# Thioredoxin superfamily protein (At1g76020), Arabidopsis thaliana [AT1G76020]

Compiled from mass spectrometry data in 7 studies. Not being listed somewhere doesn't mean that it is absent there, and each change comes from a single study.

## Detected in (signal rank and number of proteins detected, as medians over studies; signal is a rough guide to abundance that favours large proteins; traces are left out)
leaf: rank 1700 of 2800 (1 study)
seed: rank 3400 of 7800 (1 study)
whole plant: rank 4300 of 10000 (1 study)
seedling: rank 3800 of 6200 (2 studies, 3400 to 4300)

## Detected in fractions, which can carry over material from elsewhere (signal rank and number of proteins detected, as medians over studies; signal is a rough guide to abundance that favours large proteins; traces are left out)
leaf apoplast, apoplastic fluid: rank 490 of 1800 (1 study)

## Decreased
pNHP2 line vs wild type [leaves of 28-day-old Arabidopsis thaliana plants]: quantified only in Wild type (n=3)